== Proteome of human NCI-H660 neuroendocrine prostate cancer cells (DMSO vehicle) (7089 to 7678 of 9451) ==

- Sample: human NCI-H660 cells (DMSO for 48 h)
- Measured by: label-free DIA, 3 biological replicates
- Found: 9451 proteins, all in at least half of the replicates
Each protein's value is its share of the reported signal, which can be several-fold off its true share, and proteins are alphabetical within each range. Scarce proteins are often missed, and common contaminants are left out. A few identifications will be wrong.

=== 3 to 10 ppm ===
- AADAT Kynurenine/alpha-aminoadipate aminotransferase, mitochondrial
- ABCA7 Phospholipid-transporting ATPase ABCA7
- ABCC5 ATP-binding cassette sub-family C member 5
- ABCG1 ATP-binding cassette sub-family G member 1
- ABHD14A Protein ABHD14A
- ABRAXAS1 BRCA1-A complex subunit Abraxas 1
- ACTR3B Actin-related protein 3B
- ACVR1 Activin receptor type-1
- ACVR1B Activin receptor type-1B
- ACYP2 Acylphosphatase-2
- ADAM9 Disintegrin and metalloproteinase domain-containing protein 9
- ADARB1 Double-stranded RNA-specific editase 1
- ADCY6 Adenylate cyclase type 6
- ADCY9 Adenylate cyclase type 9
- ADGRL2 Adhesion G protein-coupled receptor L2
- ADRA1B Alpha-1B adrenergic receptor
- AEBP2 Zinc finger protein AEBP2
- AFAP1 Actin filament-associated protein 1
- AHR Aryl hydrocarbon receptor
- AIRIM AFG2-interacting ribosome maturation factor
- AK7 Adenylate kinase 7
- ALG3 Dol-P-Man:Man(5)GlcNAc(2)-PP-Dol alpha-1,3-mannosyltransferase
- ALKBH7 Alpha-ketoglutarate-dependent dioxygenase alkB homolog 7, mitochondrial
- AMMECR1L AMMECR1-like protein
- AMOTL1 Angiomotin-like protein 1
- AMY2B Alpha-amylase 2B
- ANKRD13D Ankyrin repeat domain-containing protein 13D
- ANKRD16 Ankyrin repeat domain-containing protein 16
- ANKRD49 Ankyrin repeat domain-containing protein 49
- AP4B1 AP-4 complex subunit beta-1
- AP4E1 AP-4 complex subunit epsilon-1
- AP5S1 AP-5 complex subunit sigma-1
- APOL2 Apolipoprotein L2
- ARAP3 Arf-GAP with Rho-GAP domain, ANK repeat and PH domain-containing protein 3
- ARB2A Cotranscriptional regulator ARB2A
- ARF3 ADP-ribosylation factor 3
- ARGLU1 Arginine and glutamate-rich protein 1
- ARHGAP10 Rho GTPase-activating protein 10
- ARHGAP11A Rho GTPase-activating protein 11A
- ARHGAP25 Rho GTPase-activating protein 25
- ARHGAP27 Rho GTPase-activating protein 27
- ARID4A AT-rich interactive domain-containing protein 4A
- ARID5B AT-rich interactive domain-containing protein 5B
- ARL6IP6 ADP-ribosylation factor-like protein 6-interacting protein 6
- ASXL2 Putative Polycomb group protein ASXL2
- ATG9A Autophagy-related protein 9A
- ATP5IF1 ATPase inhibitor, mitochondrial
- ATRIP ATR-interacting protein
- ATXN1L Ataxin-1-like
- AURKAIP1 Small ribosomal subunit protein mS38
- AVPR1A Vasopressin V1a receptor
- AXL Tyrosine-protein kinase receptor UFO
- B3GNT8 UDP-GlcNAc:betaGal beta-1,3-N-acetylglucosaminyltransferase 8
- B4GALNT1 Beta-1,4 N-acetylgalactosaminyltransferase 1
- BACH1 Transcription regulator protein BACH1
- BAP1 Ubiquitin carboxyl-terminal hydrolase BAP1
- BBS7 BBSome complex member BBS7
- BCAR1 Breast cancer anti-estrogen resistance protein 1
- BCL6 B-cell lymphoma 6 protein
- BDP1 Transcription factor TFIIIB component B'' homolog
- BIN1 Myc box-dependent-interacting protein 1
- BLOC1S2 Biogenesis of lysosome-related organelles complex 1 subunit 2
- BLOC1S3 Biogenesis of lysosome-related organelles complex 1 subunit 3
- BMP2K BMP-2-inducible protein kinase
- BNIP2 BCL2/adenovirus E1B 19 kDa protein-interacting protein 2
- BNIP3L BCL2/adenovirus E1B 19 kDa protein-interacting protein 3-like
- BORCS7 BLOC-1-related complex subunit 7
- BORCS8 BLOC-1-related complex subunit 8
- BRIP1 Fanconi anemia group J protein
- BRMS1 Breast cancer metastasis-suppressor 1
- BTD Biotinidase
- BTG3 Protein BTG3
- BUB1 Mitotic checkpoint serine/threonine-protein kinase BUB1
- BUB1B Mitotic checkpoint serine/threonine-protein kinase BUB1 beta
- C19orf12 Protein C19orf12
- C1orf174 UPF0688 protein C1orf174
- C1orf226 Uncharacterized protein C1orf226
- C3orf33 Protein C3orf33
- CAMK4 Calcium/calmodulin-dependent protein kinase type IV
- CASP4 Caspase-4
- CBX6 Chromobox protein homolog 6
- CCDC14 Coiled-coil domain-containing protein 14
- CCDC174 Coiled-coil domain-containing protein 174
- CCDC186 Coiled-coil domain-containing protein 186
- CCDC187 Coiled-coil domain-containing protein 187
- CCDC28B Coiled-coil domain-containing protein 28B
- CCDC59 Thyroid transcription factor 1-associated protein 26
- CDAN1 Codanin-1
- CDC14A Dual specificity protein phosphatase CDC14A
- CDC25B M-phase inducer phosphatase 2
- CDC45 Cell division control protein 45 homolog
- CDCA2 Cell division cycle-associated protein 2
- CDCA7 Cell division cycle-associated protein 7
- CDHR1 Cadherin-related family member 1
- CDK2AP1 Cyclin-dependent kinase 2-associated protein 1
- CDK8 Cyclin-dependent kinase 8
- CDR2 Cerebellar degeneration-related protein 2
- CEACAM6 Cell adhesion molecule CEACAM6
- CELSR3 Cadherin EGF LAG seven-pass G-type receptor 3
- CENATAC Centrosomal AT-AC splicing factor
- CENPS Centromere protein S
- CEP135 Centrosomal protein of 135 kDa
- CEP152 Centrosomal protein of 152 kDa
- CEP43 Centrosomal protein 43
- CGAS Cyclic GMP-AMP synthase
- CHCHD5 Coiled-coil-helix-coiled-coil-helix domain-containing protein 5
- CHD5 Chromodomain-helicase-DNA-binding protein 5
- CHGB Secretogranin-1
- CHN2 Beta-chimaerin
- CHST11 Carbohydrate sulfotransferase 11
- CIB1 Calcium and integrin-binding protein 1
- CIBAR1 CBY1-interacting BAR domain-containing protein 1
- CILP2 Cartilage intermediate layer protein 2
- CLN6 Ceroid-lipofuscinosis neuronal protein 6
- CNTFR Ciliary neurotrophic factor receptor subunit alpha
- CNTLN Centlein
- COQ10B Coenzyme Q-binding protein COQ10 homolog B, mitochondrial
- COX15 Heme A synthase COX15
- CPT1C Palmitoyl thioesterase CPT1C
- CRLF3 Cytokine receptor-like factor 3
- CROCC Rootletin
- CRTAC1 Cartilage acidic protein 1
- CRYBG1 Beta/gamma crystallin domain-containing protein 1
- CTBS Di-N-acetylchitobiase
- CTH Cystathionine gamma-lyase
- CTTNBP2 Cortactin-binding protein 2
- CUEDC2 CUE domain-containing protein 2
- CUL7 Cullin-7
- CXCL16 C-X-C motif chemokine 16
- CYREN Cell cycle regulator of non-homologous end joining
- DAPK2 Death-associated protein kinase 2
- DBF4 Protein DBF4 homolog A
- DCUN1D3 DCN1-like protein 3
- DENND4B DENN domain-containing protein 4B
- DGAT1 Diacylglycerol O-acyltransferase 1
- DIPK1B Divergent protein kinase domain 1B
- DISP2 Protein dispatched homolog 2
- DLL1 Delta-like protein 1
- DLX6 Homeobox protein DLX-6
- DNA2 DNA replication ATP-dependent helicase/nuclease DNA2
- DNAJC17 DnaJ homolog subfamily C member 17
- DNAJC28 DnaJ homolog subfamily C member 28
- DNASE1L1 Deoxyribonuclease-1-like 1
- DOCK1 Dedicator of cytokinesis protein 1
- DOCK4 Dedicator of cytokinesis protein 4
- DPH7 Diphthine methyltransferase
- DPYS Dihydropyrimidinase
- DSC2 Desmocollin-2
- DTWD2 tRNA-uridine aminocarboxypropyltransferase 2
- DVL1 Segment polarity protein dishevelled homolog DVL-1
- DYNLT2B Dynein light chain Tctex-type protein 2B
- EEF1AKMT4 EEF1A lysine methyltransferase 4
- EFNB3 Ephrin-B3
- ELAVL3 ELAV-like protein 3
- ELMO2 Engulfment and cell motility protein 2
- ELOVL2 Very long chain fatty acid elongase 2
- ENGASE Cytosolic endo-beta-N-acetylglucosaminidase
- ENOX2 Ecto-NOX disulfide-thiol exchanger 2
- ENTPD7 Ectonucleoside triphosphate diphosphohydrolase 7
- EPB41L4A Band 4.1-like protein 4A
- EPHB4 Ephrin type-B receptor 4
- ERCC1 DNA excision repair protein ERCC-1
- ESAM Endothelial cell-selective adhesion molecule
- ESPN Espin
- EXTL3 Exostosin-like 3
- FADD FAS-associated death domain protein
- FAHD2B Oxaloacetate tautomerase FAHD2B, mitochondrial
- FAM193A Protein FAM193A
- FAM193A
- FAM210B Protein FAM210B, mitochondrial
- FAM3A Protein FAM3A
- FAM76B Protein FAM76B
- FAM89B Leucine repeat adapter protein 25
- FANCB Fanconi anemia group B protein
- FBXO33 F-box only protein 33
- FCSK L-fucose kinase
- FGD4 FYVE, RhoGEF and PH domain-containing protein 4
- FGD6 FYVE, RhoGEF and PH domain-containing protein 6
- FGFR3 Fibroblast growth factor receptor 3
- FGGY FGGY carbohydrate kinase domain-containing protein
- FHIT Bis(5'-adenosyl)-triphosphatase
- FHOD3 FH1/FH2 domain-containing protein 3
- FIRRM FIGNL1-interacting regulator of recombination and mitosis
- FKTN Ribitol-5-phosphate transferase FKTN
- FNBP1 Formin-binding protein 1
- FOXM1 Forkhead box protein M1
- FOXP4 Forkhead box protein P4
- FRS2 Fibroblast growth factor receptor substrate 2
- FSCN2 Fascin-2
- FSTL4 Follistatin-related protein 4
- FUT1 Galactoside alpha-(1,2)-fucosyltransferase 1
- FZD2 Frizzled-2
- GALNT13 Polypeptide N-acetylgalactosaminyltransferase 13
- GAS2 Growth arrest-specific protein 2
- GDF11 Growth/differentiation factor 11
- GEMIN6 Gem-associated protein 6
- GIGYF1 GRB10-interacting GYF protein 1
- GLB1L Beta-galactosidase-1-like protein
- GM2A Ganglioside GM2 activator
- GMIP GEM-interacting protein
- GOLM2 Protein GOLM2
- GPANK1 G patch domain and ankyrin repeat-containing protein 1
- GPBP1L1 Vasculin-like protein 1
- GPN2 GPN-loop GTPase 2
- GRHL1 Grainyhead-like protein 1 homolog
- GSTM4 Glutathione S-transferase Mu 4
- GTF2H3 General transcription factor IIH subunit 3
- HABP4 Intracellular hyaluronan-binding protein 4
- HAUS1 HAUS augmin-like complex subunit 1
- HAUS7 HAUS augmin-like complex subunit 7
- HERC3 Probable E3 ubiquitin-protein ligase HERC3
- HERPUD2 Homocysteine-responsive endoplasmic reticulum-resident ubiquitin-like domain member 2 protein
- HGFAC Hepatocyte growth factor activator serine protease
- HIGD1A HIG1 domain family member 1A, mitochondrial
- HOMER1 Homer protein homolog 1
- HSD3B7 3 beta-hydroxysteroid dehydrogenase type 7
- HYCC2 Hyccin 2
- ICA1L Islet cell autoantigen 1-like protein
- ICE2 Little elongation complex subunit 2
- IFNGR1 Interferon gamma receptor 1
- IFT52 Intraflagellar transport protein 52 homolog
- IGF1R Insulin-like growth factor 1 receptor
- IGSF21 Immunoglobulin superfamily member 21
- ILDR1 Immunoglobulin-like domain-containing receptor 1
- ING3 Inhibitor of growth protein 3
- INO80B INO80 complex subunit B
- INPP5A Inositol polyphosphate-5-phosphatase A
- INPP5F Phosphatidylinositide phosphatase SAC2
- INPP5J Phosphatidylinositol 4,5-bisphosphate 5-phosphatase A
- IQGAP2 Ras GTPase-activating-like protein IQGAP2
- IRF1 Interferon regulatory factor 1
- ITFG2 KICSTOR complex protein ITFG2
- ITGB3BP Centromere protein R
- ITPKC Inositol-trisphosphate 3-kinase C
- JAG1 Protein jagged-1
- JAG2 Protein jagged-2
- JRK Jerky protein homolog
- KATNIP Katanin-interacting protein
- KCNH7 Voltage-gated inwardly rectifying potassium channel KCNH7
- KCTD15 BTB/POZ domain-containing protein KCTD15
- KCTD9 BTB/POZ domain-containing protein KCTD9
- KHK Ketohexokinase
- KIAA0753 Protein moonraker
- KIAA0930 Uncharacterized protein KIAA0930
- KIF18A Kinesin-like protein KIF18A
- KIF20B Kinesin-like protein KIF20B
- KLC3 Kinesin light chain 3
- KLHDC9 Kelch domain-containing protein 9
- KLHL12 Kelch-like protein 12
- KLHL26 Kelch-like protein 26
- KLHL7 Kelch-like protein 7
- KRIT1 Krev interaction trapped protein 1
- LARP6 La-related protein 6
- LCMT2 tRNA wybutosine-synthesizing protein 4
- LDLRAP1 Low density lipoprotein receptor adapter protein 1
- LIMK1 LIM domain kinase 1
- LIN37 Protein lin-37 homolog
- LMF1 Lipase maturation factor 1
- LRATD1 Protein LRATD1
- LRFN3 Leucine-rich repeat and fibronectin type-III domain-containing protein 3
- LRP1 Prolow-density lipoprotein receptor-related protein 1
- LRRC8B Volume-regulated anion channel subunit LRRC8B
- LY75 Lymphocyte antigen 75
- LYST Lysosomal-trafficking regulator
- MAD2L1BP MAD2L1-binding protein
- MAGI1 Membrane-associated guanylate kinase, WW and PDZ domain-containing protein 1
- MAN2C1 Alpha-mannosidase 2C1
- MAP1A Microtubule-associated protein 1A
- MAP3K2 Mitogen-activated protein kinase kinase kinase 2
- MAPK11 Mitogen-activated protein kinase 11
- MAST2 Microtubule-associated serine/threonine-protein kinase 2
- MAX Protein max
- MBLAC1 Metallo-beta-lactamase domain-containing protein 1
- MBOAT2 Membrane-bound glycerophospholipid O-acyltransferase 2
- MCM8 DNA helicase MCM8
- MCTS2 Malignant T-cell-amplified sequence 2
- MED28 Mediator of RNA polymerase II transcription subunit 28
- MED29 Mediator of RNA polymerase II transcription subunit 29
- MED6 Mediator of RNA polymerase II transcription subunit 6
- MED9 Mediator of RNA polymerase II transcription subunit 9
- MERTK Tyrosine-protein kinase Mer
- METTL15 12S rRNA N(4)-cytidine methyltransferase METTL15
- MFAP2 Microfibrillar-associated protein 2
- MGRN1 E3 ubiquitin-protein ligase MGRN1
- MIEF1 Mitochondrial dynamics protein MIEF1
- MINDY1 Ubiquitin carboxyl-terminal hydrolase MINDY-1
- MINK1 Misshapen-like kinase 1
- MLLT3 Protein AF-9
- MNAT1 CDK-activating kinase assembly factor MAT1
- MPHOSPH9 M-phase phosphoprotein 9
- MPND MPN domain-containing protein
- MRS2 Magnesium transporter MRS2 homolog, mitochondrial
- MTFR2 Mitochondrial fission regulator 2
- MTMR7 Phosphatidylinositol-3-phosphate phosphatase MTMR7
- MTRF1 Peptide chain release factor 1, mitochondrial
- MTRF1L Peptide chain release factor 1-like, mitochondrial
- MUS81 Structure-specific endonuclease subunit MUS81
- NAA16 N-alpha-acetyltransferase 16, NatA auxiliary subunit
- NACC2 Nucleus accumbens-associated protein 2
- NCOA1 Nuclear receptor coactivator 1
- NEIL3 Endonuclease 8-like 3
- NEK1 Serine/threonine-protein kinase Nek1
- NETO2 Neuropilin and tolloid-like protein 2
- NEU3 Sialidase-3
- NFATC2 Nuclear factor of activated T-cells, cytoplasmic 2
- NFIX Nuclear factor 1 X-type
- NIN Ninein
- NLGN2 Neuroligin-2
- NOPCHAP1 NOP protein chaperone 1
- NPRL2 GATOR1 complex protein NPRL2
- NPTXR Neuronal pentraxin receptor
- NR1H2 Oxysterols receptor LXR-beta
- NRBF2 Nuclear receptor-binding factor 2
- NTN1 Netrin-1
- NUFIP1 FMR1-interacting protein NUFIP1
- NXPH4 Neurexophilin-4
- OBI1 ORC ubiquitin ligase 1
- ODF2 Outer dense fiber protein 2
- OGFOD3 2-oxoglutarate and iron-dependent oxygenase domain-containing protein 3
- OGFRL1 Opioid growth factor receptor-like protein 1
- OSBPL7 Oxysterol-binding protein-related protein 7
- P3H3 Prolyl 3-hydroxylase 3
- P3H4 Endoplasmic reticulum protein SC65
- PAAT ATPase PAAT
- PABIR1 PPP2R1A-PPP2R2A-interacting phosphatase regulator 1
- PAK5 Serine/threonine-protein kinase PAK 5
- PARD6B Partitioning defective 6 homolog beta
- PASK PAS domain-containing serine/threonine-protein kinase
- PCDHB2 Protocadherin beta-2
- PCGF6 Polycomb group RING finger protein 6
- PCNX3 Pecanex-like protein 3
- PDE4D 3',5'-cyclic-AMP phosphodiesterase 4D
- PER3 Period circadian protein homolog 3
- PEX12 Peroxisome assembly protein 12
- PEX26 Peroxisome assembly protein 26
- PGLYRP2 N-acetylmuramoyl-L-alanine amidase
- PHETA2 Sesquipedalian-2
- PHOSPHO2 Pyridoxal phosphate phosphatase PHOSPHO2
- PIEZO1 Piezo-type mechanosensitive ion channel component 1
- PIGH Phosphatidylinositol N-acetylglucosaminyltransferase subunit H
- PIK3R2 Phosphatidylinositol 3-kinase regulatory subunit beta
- PIP5K1B Phosphatidylinositol 4-phosphate 5-kinase type-1 beta
- PISD Phosphatidylserine decarboxylase proenzyme, mitochondrial
- PJA2 E3 ubiquitin-protein ligase Praja-2
- PKMYT1 Membrane-associated tyrosine- and threonine-specific cdc2-inhibitory kinase
- PKN3 Serine/threonine-protein kinase N3
- PLEKHA8 Pleckstrin homology domain-containing family A member 8
- PLEKHG1 Pleckstrin homology domain-containing family G member 1
- PLEKHM1 Pleckstrin homology domain-containing family M member 1
- PLEKHM2 Pleckstrin homology domain-containing family M member 2
- PLXNA3 Plexin-A3
- PMAIP1 Phorbol-12-myristate-13-acetate-induced protein 1
- POC1A POC1 centriolar protein homolog A
- POC5 Centrosomal protein POC5
- POGLUT2 Protein O-glucosyltransferase 2
- POLE4 DNA polymerase epsilon subunit 4
- POLM DNA-directed DNA/RNA polymerase mu
- POLR1H DNA-directed RNA polymerase I subunit RPA12
- POLR2L DNA-directed RNA polymerases I, II, and III subunit RPABC5
- POLR2M DNA-directed RNA polymerase II subunit GRINL1A
- POM121 Nuclear envelope pore membrane protein POM 121
- PPFIA3 Liprin-alpha-3
- PPIL2 RING-type E3 ubiquitin-protein ligase PPIL2
- PPM1F Protein phosphatase 1F
- PPP2R3A Serine/threonine-protein phosphatase 2A regulatory subunit B'' subunit alpha
- PPP6R2 Serine/threonine-protein phosphatase 6 regulatory subunit 2
- PRDM10 PR domain zinc finger protein 10
- PRKCE Protein kinase C epsilon type
- PRMT7 Protein arginine N-methyltransferase 7
- PRNP Major prion protein
- PRR11 Proline-rich protein 11
- PSMC3IP Homologous-pairing protein 2 homolog
- PTK2B Protein-tyrosine kinase 2-beta
- PTPRM Receptor-type tyrosine-protein phosphatase mu
- PTPRN2 Receptor-type tyrosine-protein phosphatase N2
- PUSL1 tRNA pseudouridine synthase-like 1
- R3HDM1 R3H domain-containing protein 1
- RAB19 Ras-related protein Rab-19
- RAB3C Ras-related protein Rab-3C
- RAB40C Ras-related protein Rab-40C
- RAB9B Ras-related protein Rab-9B
- RAC2 Ras-related C3 botulinum toxin substrate 2
- RALGPS1 Ras-specific guanine nucleotide-releasing factor RalGPS1
- RANGRF Ran guanine nucleotide release factor
- RAP1GAP Rap1 GTPase-activating protein 1
- RAPGEF2 Rap guanine nucleotide exchange factor 2
- RAVER2 Ribonucleoprotein PTB-binding 2
- RBBP8 DNA endonuclease RBBP8
- RBCK1 RanBP-type and C3HC4-type zinc finger-containing protein 1
- RBKS Ribokinase
- RBL2 Retinoblastoma-like protein 2
- RBM18 Probable RNA-binding protein 18
- RC3H1 Roquin-1
- RC3H2 Roquin-2
- RDH16 Retinol dehydrogenase 16
- RELN Reelin
- RETREG1 Reticulophagy regulator 1
- REXO1 RNA exonuclease 1 homolog
- RFX2 DNA-binding protein RFX2
- RGP1 RAB6A-GEF complex partner protein 2
- RHBDF1 Inactive rhomboid protein 1
- RHOD Rho-related GTP-binding protein RhoD
- RIPK4 Receptor-interacting serine/threonine-protein kinase 4
- RIPOR1 Rho family-interacting cell polarization regulator 1
- RLN1 Prorelaxin H1
- RMI1 RecQ-mediated genome instability protein 1
- RNF24 RING finger protein 24
- RNFT2 E3 ubiquitin-protein ligase RNFT2
- RNPC3 RNA-binding region-containing protein 3
- RPGRIP1L Protein fantom
- RPP25L Ribonuclease P protein subunit p25-like protein
- RPUSD2 Pseudouridylate synthase RPUSD2
- RSPRY1 RING finger and SPRY domain-containing protein 1
- RUSC1 AP-4 complex accessory subunit RUSC1
- SCAP Sterol regulatory element-binding protein cleavage-activating protein
- SCNM1 Sodium channel modifier 1
- SCNN1A Epithelial sodium channel subunit alpha
- SCUBE1 Signal peptide, CUB and EGF-like domain-containing protein 1
- SEC14L1 SEC14-like protein 1
- SELENOO Protein adenylyltransferase SelO, mitochondrial
- SENP5 Sentrin-specific protease 5
- SERINC5 Serine incorporator 5
- SETD9 SET domain-containing protein 9
- SGCE Epsilon-sarcoglycan
- SH3PXD2A SH3 and PX domain-containing protein 2A
- SH3RF3 E3 ubiquitin-protein ligase SH3RF3
- SHB SH2 domain-containing adapter protein B
- SHKBP1 SH3KBP1-binding protein 1
- SHROOM3 Protein Shroom3
- SIAH1 E3 ubiquitin-protein ligase SIAH1
- SIMC1 SUMO-interacting motif-containing protein 1
- SIVA1 Apoptosis regulatory protein Siva
- SKI Ski oncogene
- SLAIN1 SLAIN motif-containing protein 1
- SLC23A2 Solute carrier family 23 member 2
- SLC25A42 Mitochondrial coenzyme A transporter SLC25A42
- SLC25A44 Solute carrier family 25 member 44
- SLC26A6 Solute carrier family 26 member 6
- SLC27A1 Long-chain fatty acid transport protein 1
- SLC39A3 Zinc transporter ZIP3
- SLC39A6 Zinc transporter ZIP6
- SLC4A4 Electrogenic sodium bicarbonate cotransporter 1
- SLC4A8 Electroneutral sodium bicarbonate exchanger 1
- SLITRK3 SLIT and NTRK-like protein 3
- SLU7 Pre-mRNA-splicing factor SLU7
- SLX4 Structure-specific endonuclease subunit SLX4
- SMAD5 Mothers against decapentaplegic homolog 5
- SMDT1 Essential MCU regulator, mitochondrial
- SMPD3 Sphingomyelin phosphodiesterase 3
- SMYD4 Protein-lysine N-methyltransferase SMYD4
- SNX13 Sorting nexin-13
- SNX33 Sorting nexin-33
- SP3 Transcription factor Sp3
- SPATA13 Spermatogenesis-associated protein 13
- SPECC1L Cytospin-A
- SPG11 Spatacsin
- SPIN4 Spindlin-4
- STIL SCL-interrupting locus protein
- STK32C Serine/threonine-protein kinase 32C
- STOX1 Storkhead-box protein 1
- STX2 Syntaxin-2
- STXBP4 Syntaxin-binding protein 4
- SYNGR3 Synaptogyrin-3
- SYT5 Synaptotagmin-5
- TACC1 Transforming acidic coiled-coil-containing protein 1
- TAFAZZIN Tafazzin
- TANGO6 Transport and Golgi organization protein 6 homolog
- TAX1BP3 Tax1-binding protein 3
- TBC1D2 TBC1 domain family member 2A
- TBC1D22B TBC1 domain family member 22B
- TBC1D2B TBC1 domain family member 2B
- TBC1D8B TBC1 domain family member 8B
- TBX3 T-box transcription factor TBX3
- TCEA2 Transcription elongation factor A protein 2
- TCTN3 Tectonic-3
- TDRD3 Tudor domain-containing protein 3
- TEC Tyrosine-protein kinase Tec
- TECPR1 Tectonin beta-propeller repeat-containing protein 1
- TENT4A Terminal nucleotidyltransferase 4A
- TEPSIN AP-4 complex accessory subunit Tepsin
- TESK2 Dual specificity testis-specific protein kinase 2
- TFPT TCF3 fusion partner
- TGFBR1 TGF-beta receptor type-1
- THEMIS2 Protein THEMIS2
- TIAM1 Rho guanine nucleotide exchange factor TIAM1
- TIFA TRAF-interacting protein with FHA domain-containing protein A
- TIGD5 Tigger transposable element-derived protein 5
- TJP3 Tight junction protein ZO-3
- TLCD1 TLC domain-containing protein 1
- TLK1 Serine/threonine-protein kinase tousled-like 1
- TLN2 Talin-2
- TMEM141 Transmembrane protein 141
- TMEM183A Transmembrane protein 183A
- TMEM30B Cell cycle control protein 50B
- TMEM35B Transmembrane protein 35B
- TMEM41A Transmembrane protein 41A
- TMEM53 Transmembrane protein 53
- TMEM61 Transmembrane protein 61
- TMPRSS4 Transmembrane protease serine 4
- TMTC4 Protein O-mannosyl-transferase TMTC4
- TMUB2 Transmembrane and ubiquitin-like domain-containing protein 2
- TNIK TRAF2 and NCK-interacting protein kinase
- TNIP1 TNFAIP3-interacting protein 1
- TNRC6A Trinucleotide repeat-containing gene 6A protein
- TNRC6C Trinucleotide repeat-containing gene 6C protein
- TPCN1 Two pore channel protein 1
- TPGS1 Tubulin polyglutamylase complex subunit 1
- TPPP3 Tubulin polymerization-promoting protein family member 3
- TPRG1L Tumor protein p63-regulated gene 1-like protein
- TPRN Taperin
- TPST1 Protein-tyrosine sulfotransferase 1
- TRAF7 E3 ubiquitin-protein ligase TRAF7
- TRAM2 Translocating chain-associated membrane protein 2
- TRIM16 Tripartite motif-containing protein 16
- TRIM46 Tripartite motif-containing protein 46
- TRMT44 Probable tRNA (uracil-O(2)-)-methyltransferase
- TRPC4AP Short transient receptor potential channel 4-associated protein
- TSC22D4 TSC22 domain family protein 4
- TSPAN6 Tetraspanin-6
- TSPYL4 Testis-specific Y-encoded-like protein 4
- TTC9 Tetratricopeptide repeat protein 9A
- TTLL7 Tubulin polyglutamylase TTLL7
- TTN Titin
- TUBB1 Tubulin beta-1 chain
- TXNL4B Thioredoxin-like protein 4B
- TXNRD3 Thioredoxin reductase 3
- UBE2E2 Ubiquitin-conjugating enzyme E2 E2
- UBN1 Ubinuclein-1
- UGGT2 UDP-glucose:glycoprotein glucosyltransferase 2
- UIMC1 BRCA1-A complex subunit RAP80
- ULBP1 UL16-binding protein 1
- ULBP2 UL16-binding protein 2
- UNC119 Protein unc-119 homolog A
- UQCC6 Ubiquinol-cytochrome c reductase complex assembly factor 6
- USP30 Ubiquitin carboxyl-terminal hydrolase 30
- USP37 Ubiquitin carboxyl-terminal hydrolase 37
- USP38 Ubiquitin carboxyl-terminal hydrolase 38
- USP43 Ubiquitin carboxyl-terminal hydrolase 43
- VAMP3 Vesicle-associated membrane protein 3
- VPS37D Vacuolar protein sorting-associated protein 37D
- WASF1 Actin-binding protein WASF1
- WDR83 WD repeat domain-containing protein 83
- WNT7B Protein Wnt-7b
- WSB1 WD repeat and SOCS box-containing protein 1
- XBP1 X-box-binding protein 1
- YY1AP1 YY1-associated protein 1
- ZBED4 Zinc finger BED domain-containing protein 4
- ZBTB17 Zinc finger and BTB domain-containing protein 17
- ZBTB4 Zinc finger and BTB domain-containing protein 4
- ZBTB40 Zinc finger and BTB domain-containing protein 40
- ZBTB45 Zinc finger and BTB domain-containing protein 45
- ZBTB5 Zinc finger and BTB domain-containing protein 5
- ZBTB7C Zinc finger and BTB domain-containing protein 7C
- ZFAND3 AN1-type zinc finger protein 3
- ZFP1 Zinc finger protein 1 homolog
- ZFP30 Zinc finger protein 30 homolog
- ZFP36L2 mRNA decay activator protein ZFP36L2
- ZFYVE27 Protrudin
- ZKSCAN8 Zinc finger protein with KRAB and SCAN domains 8
- ZMAT2 Zinc finger matrin-type protein 2
- ZNF100 Zinc finger protein 100
- ZNF107 Zinc finger protein 107
- ZNF12 Zinc finger protein 12
- ZNF131 Zinc finger protein 131
- ZNF302 Zinc finger protein 302
- ZNF317 Zinc finger protein 317
- ZNF324 Zinc finger protein 324A
- ZNF335 Zinc finger protein 335
- ZNF410 Zinc finger protein 410
- ZNF446 Zinc finger protein 446
- ZNF506 Zinc finger protein 506
- ZNF518A Zinc finger protein 518A
- ZNF526 Zinc finger protein 526
- ZNF529 Zinc finger protein 529
- ZNF562 Zinc finger protein 562
- ZNF57 Zinc finger protein 57
- ZNF580 Zinc finger protein 580
- ZNF584 Zinc finger protein 584
- ZNF620 Zinc finger protein 620
- ZNF652 Zinc finger protein 652
- ZNF654 Zinc finger protein 654
- ZNF749 Zinc finger protein 749
- ZNF770 Zinc finger protein 770
- ZNF771 Zinc finger protein 771
- ZNF808 Zinc finger protein 808
- ZNF92 Zinc finger protein 92
- ZNRF1 E3 ubiquitin-protein ligase ZNRF1
- ZSCAN21 Zinc finger and SCAN domain-containing protein 21
- ZSWIM1 Zinc finger SWIM domain-containing protein 1
- ZXDB Zinc finger X-linked protein ZXDB